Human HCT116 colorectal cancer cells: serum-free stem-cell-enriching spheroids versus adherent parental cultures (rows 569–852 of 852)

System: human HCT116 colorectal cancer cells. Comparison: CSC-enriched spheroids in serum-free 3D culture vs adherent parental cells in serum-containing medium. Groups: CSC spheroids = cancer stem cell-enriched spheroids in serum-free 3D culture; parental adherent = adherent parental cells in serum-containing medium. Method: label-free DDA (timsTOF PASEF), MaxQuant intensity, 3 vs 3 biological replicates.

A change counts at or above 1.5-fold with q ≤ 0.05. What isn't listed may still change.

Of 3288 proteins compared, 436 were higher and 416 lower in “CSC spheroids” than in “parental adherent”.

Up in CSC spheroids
HSD17B7 3-keto-steroid reductase/17-beta-hydroxysteroid dehydrogenase 7 — 2x, 3/3 agree, q=0.02
TJP2 Tight junction protein 2 — 2x, 3/3 agree, q=0.03
ACADM Medium-chain specific acyl-CoA dehydrogenase, mitochondrial — 2x, 3/3 agree, q=0.009
ST13/ST13P4/ST13P5 Hsc70-interacting protein — 2x, 3/3 agree, q=0.003
DPYSL2 Dihydropyrimidinase-related protein 2 — 2x, 3/3 agree, q=0.01
YWHAZ 14-3-3 protein zeta/delta — 2x, 3/3 agree, q=0.0003
TMSB10 Thymosin beta-10 — 2x, 3/3 agree, q=0.0002
PRDX5 Peroxiredoxin-5, mitochondrial — 2x, 3/3 agree, q=0.002
MIF Macrophage migration inhibitory factor — 2x, 3/3 agree, q=0.02
PLD3 5'-3' exonuclease PLD3 — 2x, 3/3 agree, q=0.01
TXN Thioredoxin — 1.9x, 3/3 agree, q=0.003
ERP44 Endoplasmic reticulum resident protein 44 — 1.9x, 3/3 agree, q=0.01
PCBP1 Poly(rC)-binding protein 1 — 1.9x, 3/3 agree, q=0.002
BCAP31 B-cell receptor-associated protein 31 — 1.9x, 3/3 agree, q=0.004
ITGA5 Integrin alpha-5 — 1.9x, 3/3 agree, q=0.02
PTPA Serine/threonine-protein phosphatase 2A activator — 1.9x, 3/3 agree, q=0.005
RECQL ATP-dependent DNA helicase Q1 — 1.9x, 3/3 agree, q=0.03
SRP19 Signal recognition particle 19 kDa protein — 1.9x, 3/3 agree, q=0.03
TOR1AIP2 Torsin-1A-interacting protein 2 — 1.9x, 3/3 agree, q=0.01
GNAI2 Guanine nucleotide-binding protein G(i) subunit alpha-2 — 1.9x, 3/3 agree, q=0.0004
SUCLA2 Succinate--CoA ligase [ADP-forming] subunit beta, mitochondrial — 1.9x, 3/3 agree, q=0.03
ACO2 Aconitate hydratase, mitochondrial — 1.9x, 3/3 agree, q=0.005
SRP9 Signal recognition particle 9 kDa protein — 1.9x, 3/3 agree, q=0.01
DTD1 D-aminoacyl-tRNA deacylase 1 — 1.9x, 3/3 agree, q=0.02
CS Citrate synthase, mitochondrial — 1.9x, 3/3 agree, q=0.002
CNDP2 Cytosolic non-specific dipeptidase — 1.9x, 3/3 agree, q=0.004
SLC25A1 Tricarboxylate transport protein, mitochondrial — 1.9x, 3/3 agree, q=0.02
SCARB2 Lysosome membrane protein 2 — 1.9x, 3/3 agree, q=0.01
PRKAR1A cAMP-dependent protein kinase type I-alpha regulatory subunit — 1.9x, 3/3 agree, q=0.01
ATP1A1 Sodium/potassium-transporting ATPase subunit alpha-1 — 1.9x, 3/3 agree, q=0.0004
IL18 Interleukin-18 — 1.9x, 3/3 agree, q=0.004
SPATS2 Spermatogenesis-associated serine-rich protein 2 — 1.9x, 3/3 agree, q=0.007
ADH5 Alcohol dehydrogenase class-3 — 1.9x, 3/3 agree, q=0.02
PPP1CB Serine/threonine-protein phosphatase PP1-beta catalytic subunit — 1.9x, 3/3 agree, q=0.01
TMED2 Transmembrane emp24 domain-containing protein 2 — 1.9x, 3/3 agree, q=0.005
AGO2/AGO1/AGO3/… Protein argonaute-2 — 1.9x, 3/3 agree, q=0.05
LRRC41 Leucine-rich repeat-containing protein 41 — 1.9x, 3/3 agree, q=0.05
DNAJA1 DnaJ homolog subfamily A member 1 — 1.9x, 3/3 agree, q=0.002
ACTG1 Actin, cytoplasmic 2 — 1.9x, 3/3 agree, q=0.004
NUDC Nuclear migration protein nudC — 1.9x, 3/3 agree, q=0.003
EPS8 Epidermal growth factor receptor kinase substrate 8 — 1.9x, 3/3 agree, q=0.04
MOB1A/MOB1B MOB kinase activator 1A — 1.8x, 3/3 agree, q=0.003
ITGB5 Integrin beta-5 — 1.8x, 3/3 agree, q=0.02
ESYT1 Extended synaptotagmin-1 — 1.8x, 3/3 agree, q=0.04
EMD Emerin — 1.8x, 3/3 agree, q=0.01
MGST1 Microsomal glutathione S-transferase 1 — 1.8x, 3/3 agree, q=0.02
VTA1 Vacuolar protein sorting-associated protein VTA1 homolog — 1.8x, 3/3 agree, q=0.002
ZC3HAV1 Zinc finger CCCH-type antiviral protein 1 — 1.8x, 3/3 agree, q=0.002
INTS7 Integrator complex subunit 7 — 1.8x, 3/3 agree, q=0.04
PNPLA6 Patatin-like phospholipase domain-containing protein 6 — 1.8x, 3/3 agree, q=0.02
DPP3 Dipeptidyl peptidase 3 — 1.8x, 3/3 agree, q=0.001
PPP4R2 Serine/threonine-protein phosphatase 4 regulatory subunit 2 — 1.8x, 3/3 agree, q=0.05
PSAP Prosaposin — 1.8x, 3/3 agree, q=0.001
DBT Lipoamide acyltransferase component of branched-chain alpha-keto acid dehydrogenase complex, mitochondrial — 1.8x, 3/3 agree, q=0.04
CNPY2 Protein canopy homolog 2 — 1.8x, 3/3 agree, q=0.04
MRRF Ribosome-recycling factor, mitochondrial — 1.8x, 3/3 agree, q=0.01
FXR2 RNA-binding protein FXR2 — 1.8x, 3/3 agree, q=0.02
CSTF3 Cleavage stimulation factor subunit 3 — 1.8x, 3/3 agree, q=0.03
ARCN1 Coatomer subunit delta — 1.8x, 3/3 agree, q=0.009
NFS1 Cysteine desulfurase — 1.8x, 3/3 agree, q=0.02
NANS N-acetylneuraminate-9-phosphate synthase — 1.8x, 3/3 agree, q=0.007
RPS27L Ribosomal protein eS27-like — 1.8x, 3/3 agree, q=0.01
PSMG1 Proteasome assembly chaperone 1 — 1.8x, 3/3 agree, q=0.02
NUCB1 Nucleobindin-1 — 1.8x, 3/3 agree, q=0.03
FKBP1A Peptidyl-prolyl cis-trans isomerase FKBP1A — 1.8x, 3/3 agree, q=0.04
PAK2 Serine/threonine-protein kinase PAK 2 — 1.8x, 3/3 agree, q=0.007
RHOF Rho-related GTP-binding protein RhoF — 1.8x, 3/3 agree, q=0.04
ATXN2L Ataxin-2-like protein — 1.8x, 3/3 agree, q=0.02
HEXIM1 Protein HEXIM1 — 1.8x, 3/3 agree, q=0.04
SHC1 SHC-transforming protein 1 — 1.8x, 3/3 agree, q=0.02
DRG2 Developmentally-regulated GTP-binding protein 2 — 1.8x, 3/3 agree, q=0.03
EPS15L1 Epidermal growth factor receptor substrate 15-like 1 — 1.8x, 3/3 agree, q=0.03
SH3PXD2B SH3 and PX domain-containing protein 2B — 1.8x, 3/3 agree, q=0.03
DSG2 Desmoglein-2 — 1.7x, 3/3 agree, q=0.001
MFAP1 Microfibrillar-associated protein 1 — 1.7x, 3/3 agree, q=0.03
PPA1 Inorganic pyrophosphatase — 1.7x, 3/3 agree, q=0.006
COPS4 COP9 signalosome complex subunit 4 — 1.7x, 3/3 agree, q=0.008
TOP1 DNA topoisomerase 1 — 1.7x, 3/3 agree, q=0.002
IGF2R Cation-independent mannose-6-phosphate receptor — 1.7x, 3/3 agree, q=0.02
CHMP5 Charged multivesicular body protein 5 — 1.7x, 3/3 agree, q=0.02
PCYOX1 Prenylcysteine oxidase 1 — 1.7x, 3/3 agree, q=0.009
CHCHD2/CHCHD2P9 Coiled-coil-helix-coiled-coil-helix domain-containing protein 2 — 1.7x, 3/3 agree, q=0.03
PYM1 Partner of Y14 and mago — 1.7x, 3/3 agree, q=0.02
GRHPR Glyoxylate reductase/hydroxypyruvate reductase — 1.7x, 3/3 agree, q=0.006
RBMX/RBMXL1 RNA-binding motif protein, X chromosome — 1.7x, 3/3 agree, q=0.002
NTSR1 Neurotensin receptor type 1 — 1.7x, 3/3 agree, q=0.04
VCP Transitional endoplasmic reticulum ATPase — 1.7x, 3/3 agree, q=0.001
ERRFI1 ERBB receptor feedback inhibitor 1 — 1.7x, 3/3 agree, q=0.05
LGALS1 Galectin-1 — 1.7x, 3/3 agree, q=0.0005
TRMT112 Multifunctional methyltransferase subunit TRM112-like protein — 1.7x, 3/3 agree, q=0.02
PKN2 Serine/threonine-protein kinase N2 — 1.7x, 3/3 agree, q=0.04
ISG15 Ubiquitin-like protein ISG15 — 1.7x, 3/3 agree, q=0.04
TPM3 Tropomyosin alpha-3 chain — 1.7x, 3/3 agree, q=0.004
MARCKSL1 MARCKS-related protein — 1.7x, 3/3 agree, q=0.008
PGM1 Phosphoglucomutase-1 — 1.7x, 3/3 agree, q=0.02
ACAT1 Acetyl-CoA acetyltransferase, mitochondrial — 1.7x, 3/3 agree, q=0.002
METTL3 N(6)-adenosine-methyltransferase catalytic subunit METTL3 — 1.7x, 3/3 agree, q=0.04
RPS8 Small ribosomal subunit protein eS8 — 1.7x, 3/3 agree, q=0.0008
PEBP1 Phosphatidylethanolamine-binding protein 1 — 1.7x, 3/3 agree, q=0.002
BAX Apoptosis regulator BAX — 1.7x, 3/3 agree, q=0.03
ILF3 Interleukin enhancer-binding factor 3 — 1.7x, 3/3 agree, q=0.001
ASPH Aspartyl/asparaginyl beta-hydroxylase — 1.7x, 3/3 agree, q=0.05
PIP4K2B Phosphatidylinositol 5-phosphate 4-kinase type-2 beta — 1.7x, 3/3 agree, q=0.03
FASN Fatty acid synthase — 1.7x, 3/3 agree, q=0.0004
VASP Vasodilator-stimulated phosphoprotein — 1.7x, 3/3 agree, q=0.007
SNRPD3 Small nuclear ribonucleoprotein Sm D3 — 1.7x, 3/3 agree, q=0.02
ITPRID2 Protein ITPRID2 — 1.7x, 3/3 agree, q=0.006
SCD Stearoyl-CoA desaturase — 1.7x, 3/3 agree, q=0.05
BZW1 eIF5-mimic protein 2 — 1.7x, 3/3 agree, q=0.02
NKRF NF-kappa-B-repressing factor — 1.7x, 3/3 agree, q=0.05
TKT Transketolase — 1.6x, 3/3 agree, q=0.0008
ITPA Inosine triphosphate pyrophosphatase — 1.6x, 3/3 agree, q=0.02
SF3B2 Splicing factor 3B subunit 2 — 1.6x, 3/3 agree, q=0.008
IDI1 Isopentenyl-diphosphate Delta-isomerase 1 — 1.6x, 3/3 agree, q=0.03
RTCA RNA 3'-terminal phosphate cyclase — 1.6x, 3/3 agree, q=0.03
PHB1 Prohibitin 1 — 1.6x, 3/3 agree, q=0.001
LDHB L-lactate dehydrogenase B chain — 1.6x, 3/3 agree, q=0.001
ACLY ATP-citrate synthase — 1.6x, 3/3 agree, q=0.008
ATP2A2 Sarcoplasmic/endoplasmic reticulum calcium ATPase 2 — 1.6x, 3/3 agree, q=0.005
PUF60 Poly(U)-binding-splicing factor PUF60 — 1.6x, 3/3 agree, q=0.02
NDUFA2 NADH dehydrogenase [ubiquinone] 1 alpha subcomplex subunit 2 — 1.6x, 3/3 agree, q=0.01
AIMP1 Aminoacyl tRNA synthase complex-interacting multifunctional protein 1 — 1.6x, 3/3 agree, q=0.03
PFDN1 Prefoldin subunit 1 — 1.6x, 3/3 agree, q=0.04
RPL11 Large ribosomal subunit protein uL5 — 1.6x, 3/3 agree, q=0.008
ACTN1 Alpha-actinin-1 — 1.6x, 3/3 agree, q=0.003
HMGB3 High mobility group protein B3 — 1.6x, 3/3 agree, q=0.004
PYGL Glycogen phosphorylase, liver form — 1.6x, 3/3 agree, q=0.005
NSF Vesicle-fusing ATPase — 1.6x, 3/3 agree, q=0.01
JUP Junction plakoglobin — 1.6x, 3/3 agree, q=0.009
DECR1 2,4-dienoyl-CoA reductase [(3E)-enoyl-CoA-producing], mitochondrial — 1.6x, 3/3 agree, q=0.005
CLIC4 Chloride intracellular channel protein 4 — 1.6x, 3/3 agree, q=0.008
RPS5 Small ribosomal subunit protein uS7 — 1.6x, 3/3 agree, q=0.01
TRA2B Transformer-2 protein homolog beta — 1.6x, 3/3 agree, q=0.03
IQGAP1 Ras GTPase-activating-like protein IQGAP1 — 1.6x, 3/3 agree, q=0.003
G6PD Glucose-6-phosphate 1-dehydrogenase — 1.6x, 3/3 agree, q=0.008
SRSF1 Serine/arginine-rich splicing factor 1 — 1.6x, 3/3 agree, q=0.01
RPL37A Large ribosomal subunit protein eL43 — 1.6x, 3/3 agree, q=0.01
EIF5 Eukaryotic translation initiation factor 5 — 1.6x, 3/3 agree, q=0.02
FABP5 Fatty acid-binding protein 5 — 1.6x, 3/3 agree, q=0.002
PAFAH1B2 Platelet-activating factor acetylhydrolase IB subunit alpha2 — 1.5x, 3/3 agree, q=0.02
RAC1 Ras-related C3 botulinum toxin substrate 1 — 1.5x, 3/3 agree, q=0.008
ATP6V1G1/ATP6V1G2 V-type proton ATPase subunit G 1 — 1.5x, 3/3 agree, q=0.02
YWHAG 14-3-3 protein gamma — 1.5x, 3/3 agree, q=0.02
RPS4X Small ribosomal subunit protein eS4, X isoform — 1.5x, 3/3 agree, q=0.004
SEC23IP SEC23-interacting protein — 1.5x, 3/3 agree, q=0.008
IGF2BP3 Insulin-like growth factor 2 mRNA-binding protein 3 — 1.5x, 3/3 agree, q=0.004
MAT2B Methionine adenosyltransferase 2 subunit beta — 1.5x, 3/3 agree, q=0.04
RAB2A Ras-related protein Rab-2A — 1.5x, 3/3 agree, q=0.02
NTMT1 N-terminal Xaa-Pro-Lys N-methyltransferase 1 — 1.5x, 3/3 agree, q=0.02
SH3GL1 Endophilin-A2 — 1.5x, 3/3 agree, q=0.02
GPD2 Glycerol-3-phosphate dehydrogenase, mitochondrial — 1.5x, 3/3 agree, q=0.02
RRBP1 Ribosome-binding protein 1 — 1.5x, 3/3 agree, q=0.007
CYRIB CYFIP-related Rac1 interactor B — 1.5x, 3/3 agree, q=0.02
SLC2A1 Solute carrier family 2, facilitated glucose transporter member 1 — 1.5x, 3/3 agree, q=0.002
SMAP Small acidic protein — 1.5x, 3/3 agree, q=0.01
MAP4 Microtubule-associated protein 4 — 1.5x, 3/3 agree, q=0.003
YTHDF2 YTH domain-containing family protein 2 — 1.5x, 3/3 agree, q=0.05
PGAM1 Phosphoglycerate mutase 1 — 1.5x, 3/3 agree, q=0.003
RAN GTP-binding nuclear protein Ran — 1.5x, 3/3 agree, q=0.03

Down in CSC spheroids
RFC5 Replication factor C subunit 5 — 1.9x, 3/3 agree, q=0.008
LSM14B Protein LSM14 homolog B — 1.9x, 3/3 agree, q=0.05
NELFCD Negative elongation factor C/D — 1.9x, 3/3 agree, q=0.02
URB1 Nucleolar pre-ribosomal-associated protein 1 — 1.9x, 3/3 agree, q=0.03
AGPS Alkyldihydroxyacetonephosphate synthase, peroxisomal — 1.9x, 3/3 agree, q=0.003
LUC7L3 Luc7-like protein 3 — 1.9x, 3/3 agree, q=0.006
PMPCB Mitochondrial-processing peptidase subunit beta — 1.9x, 3/3 agree, q=0.02
COPS7B COP9 signalosome complex subunit 7b — 1.9x, 3/3 agree, q=0.03
UCK2 Uridine-cytidine kinase 2 — 1.9x, 3/3 agree, q=0.04
CAB39 Calcium-binding protein 39 — 1.9x, 3/3 agree, q=0.05
VDAC3 Non-selective voltage-gated ion channel VDAC3 — 1.9x, 3/3 agree, q=0.01
NMD3 60S ribosomal export protein NMD3 — 1.9x, 3/3 agree, q=0.004
GALE UDP-glucose 4-epimerase — 1.9x, 3/3 agree, q=0.01
EPRS1 Bifunctional glutamate/proline--tRNA ligase — 1.9x, 3/3 agree, q=0.001
ADSL Adenylosuccinate lyase — 1.9x, 3/3 agree, q=0.03
TCEA1 Transcription elongation factor A protein 1 — 1.9x, 3/3 agree, q=0.01
PGAM5 Serine/threonine-protein phosphatase PGAM5, mitochondrial — 1.9x, 3/3 agree, q=0.009
PCMT1 Protein-L-isoaspartate(D-aspartate) O-methyltransferase — 1.9x, 3/3 agree, q=0.02
SLC25A6 ADP/ATP translocase 3 — 1.9x, 3/3 agree, q=0.005
PSMD9 26S proteasome non-ATPase regulatory subunit 9 — 1.9x, 3/3 agree, q=0.05
EIF3G Eukaryotic translation initiation factor 3 subunit G — 1.9x, 3/3 agree, q=0.003
SUPT6H Transcription elongation factor SPT6 — 1.9x, 3/3 agree, q=0.02
UBXN1 UBX domain-containing protein 1 — 1.9x, 3/3 agree, q=0.02
TKFC Triokinase/FMN cyclase — 1.9x, 3/3 agree, q=0.003
TMED9 Transmembrane emp24 domain-containing protein 9 — 1.9x, 3/3 agree, q=0.02
NUDT21 Cleavage and polyadenylation specificity factor subunit 5 — 1.9x, 3/3 agree, q=0.006
BYSL Bystin — 1.9x, 3/3 agree, q=0.05
ORC5 Origin recognition complex subunit 5 — 1.9x, 3/3 agree, q=0.03
SERBP1 SERPINE1 mRNA-binding protein 1 — 1.8x, 3/3 agree, q=0.001
PDCD2 Programmed cell death protein 2 — 1.8x, 3/3 agree, q=0.04
LRRC59 Leucine-rich repeat-containing protein 59 — 1.8x, 3/3 agree, q=0.003
FAM3C Protein FAM3C — 1.8x, 3/3 agree, q=0.02
FUS RNA-binding protein FUS — 1.8x, 3/3 agree, q=0.003
BID BH3-interacting domain death agonist — 1.8x, 3/3 agree, q=0.009
UBE3A Ubiquitin-protein ligase E3A — 1.8x, 3/3 agree, q=0.03
UBXN7 UBX domain-containing protein 7 — 1.8x, 3/3 agree, q=0.01
CTSB Cathepsin B — 1.8x, 3/3 agree, q=0.03
IGF2BP2 Insulin-like growth factor 2 mRNA-binding protein 2 — 1.8x, 3/3 agree, q=0.001
C1QBP Complement component 1 Q subcomponent-binding protein, mitochondrial — 1.8x, 3/3 agree, q=0.001
RUVBL2 RuvB-like 2 — 1.8x, 3/3 agree, q=0.003
COTL1 Coactosin-like protein — 1.8x, 3/3 agree, q=0.0008
RAB23 Ras-related protein Rab-23 — 1.8x, 3/3 agree, q=0.05
SH3KBP1 SH3 domain-containing kinase-binding protein 1 — 1.8x, 3/3 agree, q=0.009
KARS1 Lysine--tRNA ligase — 1.8x, 3/3 agree, q=0.002
MKI67 Proliferation marker protein Ki-67 — 1.8x, 3/3 agree, q=0.009
ANXA11 Annexin A11 — 1.8x, 3/3 agree, q=0.004
MYO1C Unconventional myosin-Ic — 1.8x, 3/3 agree, q=0.01
TPD52 Tumor protein D52 — 1.8x, 3/3 agree, q=0.01
PTPN23 Tyrosine-protein phosphatase non-receptor type 23 — 1.8x, 3/3 agree, q=0.04
PDS5A Sister chromatid cohesion protein PDS5 homolog A — 1.8x, 3/3 agree, q=0.003
HCFC1 Host cell factor 1 — 1.7x, 3/3 agree, q=0.04
HNRNPDL Heterogeneous nuclear ribonucleoprotein D-like — 1.7x, 3/3 agree, q=0.02
RAD23B UV excision repair protein RAD23 homolog B — 1.7x, 3/3 agree, q=0.009
ATP5PF ATP synthase peripheral stalk subunit F6, mitochondrial — 1.7x, 3/3 agree, q=0.02
PRKCSH Glucosidase 2 subunit beta — 1.7x, 3/3 agree, q=0.007
RPL17 Large ribosomal subunit protein uL22 — 1.7x, 3/3 agree, q=0.0008
HNRNPUL1 Heterogeneous nuclear ribonucleoprotein U-like protein 1 — 1.7x, 3/3 agree, q=0.01
CTNNA2 Catenin alpha-2 — 1.7x, 3/3 agree, q=0.04
PUM3 Pumilio homolog 3 — 1.7x, 3/3 agree, q=0.02
MCM6 DNA replication licensing factor MCM6 — 1.7x, 3/3 agree, q=0.001
RNMT mRNA cap guanine-N(7) methyltransferase — 1.7x, 3/3 agree, q=0.04
PTGES2 Prostaglandin E synthase 2 — 1.7x, 3/3 agree, q=0.008
FLNB Filamin-B — 1.7x, 3/3 agree, q=0.0008
HBS1L HBS1-like protein — 1.7x, 3/3 agree, q=0.02
CKMT1A Creatine kinase U-type, mitochondrial — 1.7x, 3/3 agree, q=0.008
NDUFS6 NADH dehydrogenase [ubiquinone] iron-sulfur protein 6, mitochondrial — 1.7x, 3/3 agree, q=0.04
FAM107B Protein FAM107B — 1.7x, 3/3 agree, q=0.04
TUBA1C Tubulin alpha-1C chain — 1.7x, 3/3 agree, q=0.001
SRRM1 Serine/arginine repetitive matrix protein 1 — 1.7x, 3/3 agree, q=0.03
FERMT1 Fermitin family homolog 1 — 1.7x, 3/3 agree, q=0.02
LARS1 Leucine--tRNA ligase, cytoplasmic — 1.7x, 3/3 agree, q=0.005
USP10 Ubiquitin carboxyl-terminal hydrolase 10 — 1.7x, 3/3 agree, q=0.02
CHORDC1 Cysteine and histidine-rich domain-containing protein 1 — 1.7x, 3/3 agree, q=0.003
MTHFD2 Bifunctional methylenetetrahydrofolate dehydrogenase/cyclohydrolase, mitochondrial — 1.7x, 3/3 agree, q=0.01
CTNND1 Catenin delta-1 — 1.7x, 3/3 agree, q=0.008
CARS1 Cysteine--tRNA ligase, cytoplasmic — 1.7x, 3/3 agree, q=0.02
CYC1 Cytochrome c1, heme protein, mitochondrial — 1.6x, 3/3 agree, q=0.009
SF3A2 Splicing factor 3A subunit 2 — 1.6x, 3/3 agree, q=0.01
ANP32E Acidic leucine-rich nuclear phosphoprotein 32 family member E — 1.6x, 3/3 agree, q=0.03
NSUN5 28S rRNA (cytosine-C(5))-methyltransferase — 1.6x, 3/3 agree, q=0.01
MET Hepatocyte growth factor receptor — 1.6x, 3/3 agree, q=0.04
EIF6 Eukaryotic translation initiation factor 6 — 1.6x, 3/3 agree, q=0.002
COMT Catechol O-methyltransferase — 1.6x, 3/3 agree, q=0.02
MCM3 DNA replication licensing factor MCM3 — 1.6x, 3/3 agree, q=0.001
FLNC Filamin-C — 1.6x, 3/3 agree, q=0.05
MRPS22 Small ribosomal subunit protein mS22 — 1.6x, 3/3 agree, q=0.01
SMARCA4/SMARCA2 SWI/SNF-related matrix-associated actin-dependent regulator of chromatin subfamily A member 4 — 1.6x, 3/3 agree, q=0.02
FTSJ3 pre-rRNA 2'-O-ribose RNA methyltransferase FTSJ3 — 1.6x, 3/3 agree, q=0.03
CKAP4 Cytoskeleton-associated protein 4 — 1.6x, 3/3 agree, q=0.03
HP1BP3 Heterochromatin protein 1-binding protein 3 — 1.6x, 3/3 agree, q=0.008
MTX2 Metaxin-2 — 1.6x, 3/3 agree, q=0.02
LSM2 U6 snRNA-associated Sm-like protein LSm2 — 1.6x, 3/3 agree, q=0.001
CUL1 Cullin-1 — 1.6x, 3/3 agree, q=0.02
RUVBL1 RuvB-like 1 — 1.6x, 3/3 agree, q=0.002
RPS10 Small ribosomal subunit protein eS10 — 1.6x, 3/3 agree, q=0.008
NME1 Nucleoside diphosphate kinase A — 1.6x, 3/3 agree, q=0.003
SARS1 Serine--tRNA ligase, cytoplasmic — 1.6x, 3/3 agree, q=0.003
SLC7A5 Large neutral amino acids transporter small subunit 1 — 1.6x, 3/3 agree, q=0.008
MYBBP1A Myb-binding protein 1A — 1.6x, 3/3 agree, q=0.03
CRNKL1 Crooked neck-like protein 1 — 1.6x, 3/3 agree, q=0.04
PRPF19 Pre-mRNA-processing factor 19 — 1.6x, 3/3 agree, q=0.002
GET3 ATPase GET3 — 1.6x, 3/3 agree, q=0.01
PARK7 Parkinson disease protein 7 — 1.6x, 3/3 agree, q=0.003
NPM3 Nucleoplasmin-3 — 1.6x, 3/3 agree, q=0.003
METAP1 Methionine aminopeptidase 1 — 1.6x, 3/3 agree, q=0.05
LSM5 U6 snRNA-associated Sm-like protein LSm5 — 1.5x, 3/3 agree, q=0.02
ATP5PD ATP synthase peripheral stalk subunit d, mitochondrial — 1.5x, 3/3 agree, q=0.01
U2AF1 Splicing factor U2AF 35 kDa subunit — 1.5x, 3/3 agree, q=0.02
ARF1/ARF3 ADP-ribosylation factor 1 — 1.5x, 3/3 agree, q=0.003
SMS Spermine synthase — 1.5x, 3/3 agree, q=0.02
ITGA2 Integrin alpha-2 — 1.5x, 3/3 agree, q=0.02
EEF1B2 Elongation factor 1-beta — 1.5x, 3/3 agree, q=0.002
NPLOC4 Nuclear protein localization protein 4 homolog — 1.5x, 3/3 agree, q=0.03
TK1 Thymidine kinase, cytosolic — 1.5x, 3/3 agree, q=0.04
PAPOLA Poly(A) polymerase alpha — 1.5x, 3/3 agree, q=0.03
NCBP1 Nuclear cap-binding protein subunit 1 — 1.5x, 3/3 agree, q=0.004
FKBP4 Peptidyl-prolyl cis-trans isomerase FKBP4 — 1.5x, 3/3 agree, q=0.002
RRP1 Ribosomal RNA processing protein 1 homolog A — 1.5x, 3/3 agree, q=0.03
TFAM Transcription factor A, mitochondrial — 1.5x, 3/3 agree, q=0.02
SLC25A3 Solute carrier family 25 member 3 — 1.5x, 3/3 agree, q=0.03
TCERG1 Transcription elongation regulator 1 — 1.5x, 3/3 agree, q=0.01
PCNA Proliferating cell nuclear antigen — 1.5x, 3/3 agree, q=0.004
HNRNPA0 Heterogeneous nuclear ribonucleoprotein A0 — 1.5x, 3/3 agree, q=0.02
DENR Density-regulated protein — 1.5x, 3/3 agree, q=0.02
ENOPH1 Enolase-phosphatase E1 — 1.5x, 3/3 agree, q=0.01